## Metabolites identified in leek (Allium ampeloprasum) by LC-MS/MS

Leek was extracted with ethanol and the extract profiled by reversed-phase LC-MS/MS in positive ion mode. Compounds were named by matching their fragment spectra to libraries, so only a handful of common metabolites were identified.

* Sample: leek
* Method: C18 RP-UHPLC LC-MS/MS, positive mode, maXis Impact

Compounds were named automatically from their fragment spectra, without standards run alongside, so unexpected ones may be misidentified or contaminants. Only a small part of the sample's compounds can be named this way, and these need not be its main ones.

* Histidine
* N6-Succinyladenosine
* Phenylalanine
* Riboflavin
* Tryptophan

Riboflavin (vitamin B2) was matched alongside several amino acids and a purine nucleoside.